Proteasome subunit alpha type (PSMA6) in Canis lupus [E2RMN2]

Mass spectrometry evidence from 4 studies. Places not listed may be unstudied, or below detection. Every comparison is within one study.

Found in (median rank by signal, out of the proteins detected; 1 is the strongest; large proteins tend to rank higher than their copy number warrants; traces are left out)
- mammary tumor | no. 600 of 2000 (1 study)
- MDCK cells (Canis lupus familiaris with Influenza A virus) | no. 730 of 1300 (1 study)
- SI-6 cells (Canis lupus familiaris with Influenza A virus) | no. 730 of 1300 (1 study)
- cerebrospinal fluid | no. 670 of 1000 (1 study)

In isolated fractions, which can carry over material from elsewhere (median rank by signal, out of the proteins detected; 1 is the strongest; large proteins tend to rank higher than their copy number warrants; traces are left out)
- duodenum, mucus | no. 500 of 3300 (1 study)
- cerebrospinal fluid, SEC fraction 5 | no. 310 of 1200 (1 study)
- distal colon, mucus | no. 600 of 3600 (1 study)
- jejunum, mucus | no. 600 of 3500 (1 study)
- cecum, mucus | no. 530 of 2700 (1 study)
- proximal colon, mucus | no. 620 of 3200 (1 study)
- ileum, mucus | no. 670 of 3100 (1 study)